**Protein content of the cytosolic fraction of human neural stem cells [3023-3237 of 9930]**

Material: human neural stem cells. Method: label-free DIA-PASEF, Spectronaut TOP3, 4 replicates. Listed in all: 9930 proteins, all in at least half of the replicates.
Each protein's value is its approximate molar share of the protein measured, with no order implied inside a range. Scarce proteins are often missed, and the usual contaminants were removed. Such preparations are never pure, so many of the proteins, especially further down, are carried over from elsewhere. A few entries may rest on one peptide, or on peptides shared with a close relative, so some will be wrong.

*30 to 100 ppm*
Protein AAR2 homolog (AAR2); Alanyl-tRNA editing protein Aarsd1 (AARSD1): known location: cytoplasm; ATP-binding cassette sub-family F member 3 (ABCF3); Acyl-CoA-binding domain-containing protein 6 (ACBD6): known location: cytoplasm and nucleus; A-kinase anchor protein 8-like (AKAP8L): known location: nucleus and pml body; ALK tyrosine kinase receptor (ALK): known location: cell membrane; RNA demethylase ALKBH5 (ALKBH5): known location: nucleus; E3 ubiquitin-protein ligase ARIH1 (ARIH1): known location: cytoplasm and nucleus.
Armadillo repeat-containing X-linked protein 2 (ARMCX2): known location: mitochondrion; Splicing regulator ARVCF (ARVCF): known location: cell junction and adherens junction; V-type proton ATPase subunit E 1 (ATP6V1E1): known location: apical cell membrane and cytoplasmic vesicle; UDP-GalNAc:beta-1,3-N-acetylgalactosaminyltransferase 1 (B3GALNT1): known location: Golgi; BAR/IMD domain-containing adapter protein 2-like 1 (BAIAP2L1): known location: cytoplasm and cytoskeleton; Bisphosphoglycerate mutase (BPGM); Golgi-resident adenosine 3',5'-bisphosphate 3'-phosphatase (BPNT2): known location: Golgi; Integrator complex assembly factor BRAT1 (BRAT1): known location: nucleus and cytoplasm.
BRI3-binding protein (BRI3BP): known location: mitochondrion; Protein Njmu-R1 (C17orf75): known location: Golgi and cytoplasmic vesicle; Coiled-coil domain-containing protein 50 (CCDC50): known location: cytoplasm; Coiled-coil domain-containing protein 8 (CCDC8): known location: cytoplasm and cytoskeleton; CD63 antigen (CD63): known location: cell membrane and lysosome; Cell division cycle protein 23 homolog (CDC23); Cadherin-11 (CDH11): known location: cell membrane; Cadherin-24 (CDH24): known location: cell membrane.
Cyclin-dependent kinase 7 (CDK7): known location: nucleus and cytoplasm; Centromere protein F (CENPF): known location: cytoplasm and perinuclear region; Cofilin-2 (CFL2): known location: nucleus and cytoplasm; Chromodomain-helicase-DNA-binding protein 8 (CHD8): known location: nucleus; Protein CIP2A (CIP2A): known location: cytoplasm and chromosome; Protein canopy homolog 4 (CNPY4): known location: secreted; Centlein (CNTLN): known location: cytoplasm and cytoskeleton; COMM domain-containing protein 4 (COMMD4): known location: cytoplasm and nucleus.
Coronin-7 (CORO7): known location: Golgi and cytoplasmic vesicle; Cytochrome c oxidase subunit 7C, mitochondrial (COX7C): known location: mitochondrion; Oxygen-dependent coproporphyrinogen-III oxidase, mitochondrial (CPOX): known location: mitochondrion; Casein kinase I isoform epsilon (CSNK1E): known location: cytoplasm and nucleus; CUE domain-containing protein 2 (CUEDC2): known location: cytoplasm and nucleus; DDB1- and CUL4-associated factor 8 (DCAF8): known location: nucleus and cytoplasm; Deoxycytidine kinase (DCK): known location: nucleus; Probable ATP-dependent RNA helicase DDX10 (DDX10): known location: cytoplasm and nucleus.
D-glutamate cyclase, mitochondrial (DGLUCY): known location: mitochondrion; ATP-dependent RNA helicase DHX29 (DHX29): known location: cytoplasm; Dimethyladenosine transferase (DIMT1): known location: nucleus and nucleoplasm; Dynein axonemal assembly factor 10 (DNAAF10): known location: dynein axonemal particle; DnaJ homolog subfamily B member 4 (DNAJB4): known location: cytoplasm and cell membrane; DnaJ homolog subfamily C member 13 (DNAJC13): known location: early endosome and early endosome membrane; Dedicator of cytokinesis protein 7 (DOCK7): known location: cell projection and axon; Protein C-mannosyl-transferase DPY19L1 (DPY19L1): known location: endoplasmic reticulum.
Selenocysteine-specific elongation factor (EEFSEC): known location: cytoplasm and nucleus; EH domain-containing protein 4 (EHD4): known location: early endosome membrane and recycling endosome membrane; Etoposide-induced protein 2.4 homolog (EI24): known location: nucleus and cytoplasm; Eukaryotic translation initiation factor 1 (EIF1): known location: cytoplasm; Epoxide hydrolase 1 (EPHX1): known location: microsome membrane and endoplasmic reticulum; ELKS/Rab6-interacting/CAST family member 1 (ERC1): known location: cytoplasm and cytoskeleton; Extended synaptotagmin-2 (ESYT2): known location: cell membrane and endoplasmic reticulum; Exocyst complex component 1 (EXOC1): known location: midbody and midbody ring.
Exocyst complex component 6B (EXOC6B); Exostosin-like 2 (EXTL2): known location: endoplasmic reticulum and secreted; FAS-associated factor 2 (FAF2): known location: cytoplasm and lipid droplet; Protein FAM136A (FAM136A); F-box/LRR-repeat protein 18 (FBXL18); FAD synthase (FLAD1): known location: mitochondrion and cytoplasm; Fragile X messenger ribonucleoprotein 1 (FMR1): known location: cytoplasm and cytoplasmic ribonucleoprotein granule; Forkhead box protein G1 (FOXG1): known location: nucleus.
Cyclin-G-associated kinase (GAK): known location: cytoplasm and perinuclear region; Galactokinase (GALK1); GTPase-activating protein and VPS9 domain-containing protein 1 (GAPVD1): known location: membrane and endosome; Glutamate--cysteine ligase regulatory subunit (GCLM); Ribosome-releasing factor 2, mitochondrial (GFM2): known location: mitochondrion; ADP-ribosylation factor-binding protein GGA1 (GGA1): known location: Golgi and endosome membrane; Growth hormone-inducible transmembrane protein (GHITM): known location: mitochondrion; Mannose-1-phosphate guanylyltransferase regulatory subunit alpha (GMPPA): known location: cytoplasm.
Vesicle transport protein GOT1B (GOLT1B): known location: Golgi; RAB6-interacting golgin (GORAB): known location: cytoplasm and Golgi; GPN-loop GTPase 1 (GPN1): known location: cytoplasm and nucleus; GRIP1-associated protein 1 (GRIPAP1): known location: early endosome membrane and recycling endosome membrane; Gasdermin-E (GSDME): known location: cell membrane and cytoplasm; Transcription initiation factor IIA subunit 1 (GTF2A1): known location: nucleus; Guanylate cyclase soluble subunit beta-1 (GUCY1B1): known location: cytoplasm; HAUS augmin-like complex subunit 8 (HAUS8): known location: cytoplasm and cytoskeleton.
Protein HGH1 homolog (HGH1); Huntingtin-interacting protein 1-related protein (HIP1R): known location: cytoplasm and perinuclear region; Protein Hook homolog 3 (HOOK3): known location: cytoplasm and cytoskeleton; Serine protease HTRA2, mitochondrial (HTRA2): known location: mitochondrion and endoplasmic reticulum; Little elongation complex subunit 2 (ICE2): known location: nucleus; Interferon-induced protein with tetratricopeptide repeats 5 (IFIT5): known location: cell projection and ruffle membrane; Immunoglobulin-binding protein 1 (IGBP1): known location: cytoplasm; Integrator complex subunit 7 (INTS7): known location: nucleus and chromosome.
Integrin alpha-6 (ITGA6): known location: cell membrane; Katanin p60 ATPase-containing subunit A1 (KATNA1): known location: cytoplasm and midbody; Ragulator complex protein LAMTOR3 (LAMTOR3): known location: late endosome membrane; LIM domain kinase 1 (LIMK1): known location: cytoplasm and nucleus; Leucine-rich repeat flightless-interacting protein 2 (LRRFIP2); Leucine zipper protein 1 (LUZP1): known location: cytoplasm and cytoskeleton; Mitochondrial assembly of ribosomal large subunit protein 1 (MALSU1): known location: mitochondrion; Mitogen-activated protein kinase kinase kinase kinase 4 (MAP4K4): known location: cytoplasm.
Serine/threonine-protein kinase MARK2 (MARK2): known location: cell membrane and cytoplasm; Mediator of RNA polymerase II transcription subunit 17 (MED17): known location: nucleus; Mediator of RNA polymerase II transcription subunit 24 (MED24): known location: nucleus; Mediator of RNA polymerase II transcription subunit 27 (MED27): known location: nucleus; Uroporphyrinogen-III synthase (Mgu): known location: cytoplasm and cytosol; Multiple inositol polyphosphate phosphatase 1 (MINPP1): known location: endoplasmic reticulum and secreted; Proliferation marker protein Ki-67 (MKI67): known location: chromosome and nucleus; Corrinoid adenosyltransferase MMAB (MMAB): known location: mitochondrion.
Protein MMS22-like (MMS22L): known location: nucleus and chromosome; Large ribosomal subunit protein uL13m (MRPL13): known location: mitochondrion; Large ribosomal subunit protein uL18m (MRPL18): known location: mitochondrion; Large ribosomal subunit protein mL53 (MRPL53): known location: mitochondrion; Small ribosomal subunit protein uS14m (MRPS14): known location: mitochondrion; DNA mismatch repair protein Msh3 (MSH3); NADH-ubiquinone oxidoreductase chain 1 (MT-ND1): known location: mitochondrion; 5-formyltetrahydrofolate cyclo-ligase (MTHFS): known location: cytoplasm.
Translation initiation factor IF-2, mitochondrial (MTIF2): known location: mitochondrion; Poly(A) RNA polymerase, mitochondrial (MTPAP): known location: cytoplasm and mitochondrion; Multivesicular body subunit 12A (MVB12A): known location: cytoplasm and nucleus; SH2/SH3 adapter protein NCK1 (NCK1): known location: cytoplasm and endoplasmic reticulum; NADH dehydrogenase [ubiquinone] 1 alpha subcomplex assembly factor 3 (NDUFAF3): known location: nucleus and mitochondrion; NADH dehydrogenase [ubiquinone] iron-sulfur protein 4, mitochondrial (NDUFS4): known location: mitochondrion; E3 ubiquitin-protein ligase NEDD4-like (NEDD4L): known location: cytoplasm and Golgi; Ubiquitin-like protein NEDD8 (NEDD8): known location: nucleus.
Neuroguidin (NGDN): known location: nucleus and nucleolus; Protein NipSnap homolog 3A (NIPSNAP3A): known location: cytoplasm and cytosol; Notchless protein homolog 1 (NLE1): known location: nucleus and nucleolus; Nucleoside diphosphate kinase 6 (NME6); Nucleolar complex protein 3 homolog (NOC3L): known location: nucleus and nucleolus; RNA-binding protein Nova-2 (NOVA2): known location: nucleus; NUAK family SNF1-like kinase 1 (NUAK1): known location: nucleus and cytoplasm; Iron-sulfur cluster transfer protein NUBPL (NUBPL): known location: mitochondrion.
Oxysterol-binding protein-related protein 1 (OSBPL1A): known location: late endosome; Platelet-activating factor acetylhydrolase IB subunit alpha2 (PAFAH1B2): known location: cytoplasm; Serine/threonine-protein kinase PAK 4 (PAK4): known location: cytoplasm; Poly(ADP-ribose) glycohydrolase (PARG): known location: nucleus and cytoplasm; POZ-, AT hook-, and zinc finger-containing protein 1 (PATZ1): known location: nucleus; Pre-B-cell leukemia transcription factor-interacting protein 1 (PBXIP1): known location: cytoplasm and cytoskeleton; Poly(rC)-binding protein 3 (PCBP3): known location: cytoplasm; Poly(rC)-binding protein 4 (PCBP4): known location: cytoplasm.
PHD finger protein 3 (PHF3); Type 1 phosphatidylinositol 4,5-bisphosphate 4-phosphatase (PIP4P1): known location: late endosome membrane and lysosome; Presequence protease, mitochondrial (PITRM1): known location: mitochondrion; PMS1 protein homolog 1 (PMS1): known location: nucleus; RNA-binding protein PNO1 (PNO1): known location: nucleus and nucleolus; DNA-directed RNA polymerase I subunit RPA2 (POLR1B): known location: nucleus and nucleolus; DNA-directed RNA polymerase I subunit RPA43 (POLR1F): known location: nucleus and nucleolus; DNA-directed RNA polymerases I, II, and III subunit RPABC5 (POLR2L): known location: nucleus and nucleolus.
Ribonucleases P/MRP protein subunit POP1 (POP1): known location: nucleus and nucleolus; Protein phosphatase 1F (PPM1F); Protein arginine N-methyltransferase 3 (PRMT3): known location: cytoplasm and cytosol; Pre-mRNA-processing factor 40 homolog B (PRPF40B): known location: nucleus; Phosphoribosyl pyrophosphate synthase-associated protein 1 (PRPSAP1); Protein PRR14L (PRR14L); Peroxidasin homolog (PXDN): known location: secreted and extracellular space; Rab3 GTPase-activating protein catalytic subunit (RAB3GAP1): known location: cytoplasm and endoplasmic reticulum.
Geranylgeranyl transferase type-2 subunit alpha (RABGGTA); Ras-related protein Rap-2b (RAP2B): known location: recycling endosome membrane; Ras GTPase-activating protein 2 (RASA2): known location: cytoplasm and perinuclear region; Retinol dehydrogenase 14 (RDH14); Arginine-glutamic acid dipeptide repeats protein (RERE): known location: nucleus; Repulsive guidance molecule A (RGMA): known location: cell membrane; E3 ubiquitin-protein ligase RNF126 (RNF126): known location: cytoplasm and nucleus; Pseudouridylate synthase RPUSD2 (RPUSD2).
U3 small nucleolar RNA-interacting protein 2 (RRP9): known location: nucleus and nucleolus; Reticulon-1 (RTN1): known location: endoplasmic reticulum and Golgi; Protein S100-A13 (S100A13): known location: cytoplasm and secreted; Protein Smaug homolog 2 (SAMD4B): known location: cytoplasm and nucleus; 45 kDa calcium-binding protein (SDF4): known location: Golgi and cytoplasm; Ethanolaminephosphotransferase 1 (SELENOI): known location: endoplasmic reticulum; Secreted frizzled-related protein 2 (SFRP2): known location: secreted; Sideroflexin-2 (SFXN2): known location: mitochondrion.
Endophilin-B1 (SH3GLB1): known location: cytoplasm and Golgi; Endophilin-B2 (SH3GLB2): known location: cytoplasm; SWI/SNF-related matrix-associated actin-dependent regulator of chromatin subfamily B member 1 (SMARCB1): known location: nucleus; Sorting nexin-9 (SNX9): known location: cytoplasmic vesicle membrane and cell membrane; Kinetochore protein Spc24 (SPC24): known location: nucleus and chromosome; Maspardin (SPG21): known location: cytoplasm and cytosol; Serine palmitoyltransferase 2 (SPTLC2): known location: endoplasmic reticulum; STAM-binding protein (STAMBP): known location: nucleus and membrane.
STARD3 N-terminal-like protein (STARD3NL): known location: late endosome membrane; Syntaxin-18 (STX18): known location: endoplasmic reticulum and Golgi; Suppressor of fused homolog (SUFU): known location: cytoplasm and nucleus; Synaptic vesicle glycoprotein 2A (SV2A): known location: presynapse and cytoplasmic vesicle; Synaptogyrin-1 (SYNGR1): known location: cytoplasmic vesicle and secretory vesicle; Phosphatidate cytidylyltransferase, mitochondrial (TAMM41): known location: mitochondrion; TBC1 domain family member 4 (TBC1D4): known location: cytoplasm; TBC1 domain family member 9B (TBC1D9B): known location: membrane.
Transducin beta-like protein 3 (TBL3): known location: nucleus and nucleolus; Telomeric repeat-binding factor 2-interacting protein 1 (TERF2IP): known location: nucleus and cytoplasm; Mitochondrial import inner membrane translocase subunit Tim13 (TIMM13): known location: mitochondrion; Bax inhibitor 1 (TMBIM6): known location: endoplasmic reticulum; Porimin (TMEM123): known location: membrane; Tubulin polymerization-promoting protein family member 3 (TPPP3): known location: cytoplasm and cytoskeleton; Cdc42-interacting protein 4 (TRIP10): known location: cytoplasm and cytoskeleton; Activating signal cointegrator 1 (TRIP4): known location: nucleus and cytoplasm.
tRNA-splicing endonuclease subunit Sen15 (TSEN15): known location: nucleus and nucleolus; Thiosulfate sulfurtransferase (TST): known location: mitochondrion; Tetratricopeptide repeat protein 38 (TTC38); Tetratricopeptide repeat protein 4 (TTC4): known location: nucleus and nucleoplasm; Gamma-tubulin complex component 3 (TUBGCP3): known location: cytoplasm and cytoskeleton; tRNA wybutosine-synthesizing protein 5 (TYW5); Ubiquitin-ribosomal protein eL40 fusion protein (UBA52): known location: cytoplasm and nucleus; Ubiquitin-associated protein 1 (UBAP1): known location: cytoplasm and cytosol.
Ubiquitin conjugation factor E4 A (UBE4A): known location: cytoplasm; Ubiquinol-cytochrome c reductase complex assembly factor 1 (UQCC1): known location: mitochondrion and cytoplasmic vesicle; Ubiquinol-cytochrome c reductase complex assembly factor 2 (UQCC2): known location: mitochondrion; Protein VAC14 homolog (VAC14): known location: endosome membrane and microsome membrane; Vesicle-associated membrane protein 3 (VAMP3): known location: early endosome membrane and recycling endosome membrane; Vacuolar protein sorting-associated protein 16 homolog (VPS16): known location: late endosome membrane and lysosome; Vacuolar protein sorting-associated protein 33A (VPS33A): known location: cytoplasmic vesicle and late endosome membrane; WW domain-containing adapter protein with coiled-coil (WAC): known location: nucleus.
WD repeat-containing protein 35 (WDR35): known location: cytoplasm and cytoskeleton; tRNA (guanine-N(7)-)-methyltransferase non-catalytic subunit WDR4 (WDR4): known location: nucleus and chromosome; ATPase WRNIP1 (WRNIP1): known location: nucleus and cytoplasm; Zinc finger CCCH-type antiviral protein 1 (ZC3HAV1): known location: cytoplasm and nucleus; Zinc finger CCCH-type antiviral protein 1-like (ZC3HAV1L); Zinc finger protein 316 (ZNF316): known location: nucleus; Outer kinetochore KNL1 complex subunit ZWINT (ZWINT): known location: nucleus and chromosome.